# LOC106589908 – Annexin in Salmo salar [A0A1S3Q7F0]

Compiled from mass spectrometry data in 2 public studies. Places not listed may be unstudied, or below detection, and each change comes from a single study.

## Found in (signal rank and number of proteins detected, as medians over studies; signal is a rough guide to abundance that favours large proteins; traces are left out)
• telencephalon — rank 300 of 9700 (1 study)
• pituitary gland — rank 330 of 9400 (1 study)
• skin mucus — rank 110 of 860 (1 study)
• medulla oblongata — rank 410 of 9100 (1 study)
• cerebellum — rank 440 of 9300 (1 study)
• optic tectum — rank 450 of 9400 (1 study)